# Compounds identified in feces of a zoo-housed domestic goat (Capra hircus)

Fresh feces from a goat at a zoological center were kept anaerobic, suspended in buffered saline with glycerol, and frozen before untargeted liquid chromatography–tandem mass spectrometry. Goats are ruminants, so their feed is fermented by microbes in the rumen before it reaches the intestine. Compound names come from matching fragment spectra against spectral libraries.

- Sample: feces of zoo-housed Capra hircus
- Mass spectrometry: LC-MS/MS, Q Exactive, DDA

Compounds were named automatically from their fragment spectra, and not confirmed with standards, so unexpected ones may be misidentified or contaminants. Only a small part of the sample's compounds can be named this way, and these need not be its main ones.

- 12-Ketolithocholic acid
- 8-Aminooctanoic acid
- Arginine
- Azelaic acid
- Citrulline
- Enterolactone
- Glutamic acid
- Lithocholic acid
- Loliolide
- Pantothenic acid
- Sebacic acid
- Tigogenin

Several of these compounds are plant-derived or have been modified by microbes. Enterolactone is made by gut bacteria from dietary lignans, and tigogenin is a plant steroidal sapogenin. The secondary bile acids lithocholic and 12-ketolithocholic acid arise from bacterial modification of host bile acids; the sample comes from a single animal.